**Toxoplasma gondii Uncharacterized protein (TGGT1_301250)**

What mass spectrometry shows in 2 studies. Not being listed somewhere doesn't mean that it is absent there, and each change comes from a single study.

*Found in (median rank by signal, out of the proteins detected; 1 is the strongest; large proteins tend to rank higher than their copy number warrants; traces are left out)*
* tachyzoites — rank 2600 of 4400 (1 study)

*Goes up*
* 1% oxygen vs 21% oxygen, in parasites with wild-type TgPRO, in Toxoplasma gondii tachyzoites (RH dKU80 background) complemented with TgPRO, grown in human fibroblasts and isolated: 1.5x (n=3)
* 1% oxygen vs 21% oxygen, in parasites with RNA-binding-deficient TgPRO mutant, in Toxoplasma gondii tachyzoites (RH dKU80 background) complemented with TgPRO, grown in human fibroblasts and isolated: 1.6x (n=3)